Plasmodium falciparum PF3D7_1408900 (tRNA-dihydrouridine synthase)

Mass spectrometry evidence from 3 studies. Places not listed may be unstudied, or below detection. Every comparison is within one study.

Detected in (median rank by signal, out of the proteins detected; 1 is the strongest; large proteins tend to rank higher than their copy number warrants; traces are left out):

  asexual blood stage (Plasmodium falciparum with Homo sapiens) [no. 2500 of 5900 (1 study)]
  cultured cells [no. 2100 of 3800 (2 studies, 1700 to 2500)]

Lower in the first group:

  DPL deletion vs wild type, day 6 — Plasmodium falciparum IGP2 gametocytes in cultured human red blood cells — 1.7-fold (n=4)
  DPL deletion vs wild type, day 9 — Plasmodium falciparum IGP2 gametocytes in cultured human red blood cells — 1.8-fold (n=4)